A0A287R801 (Uncharacterized protein) in Hordeum vulgare

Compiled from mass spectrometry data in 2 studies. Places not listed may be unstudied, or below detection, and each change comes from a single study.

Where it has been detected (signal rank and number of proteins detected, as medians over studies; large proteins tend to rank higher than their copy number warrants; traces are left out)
- root  no. 240 of 1900 (1 study)
- shoot  no. 250 of 1800 (1 study)
- root tip  no. 1300 of 3900 (1 study)